Arabidopsis thaliana At1g48110 Uncharacterized protein At1g48110

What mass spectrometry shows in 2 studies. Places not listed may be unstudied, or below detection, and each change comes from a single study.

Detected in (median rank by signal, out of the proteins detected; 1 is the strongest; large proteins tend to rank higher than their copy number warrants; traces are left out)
• seedling | #3300 of 5000 (1 study)

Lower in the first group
• nitrogen starvation vs control with nitrogen [Arabidopsis thaliana Col-0 plants]: 16-fold (n=4)
• nitrogen starvation vs control with nitrogen, in atg5 knockout [Arabidopsis thaliana plants]: 2.5-fold (n=4)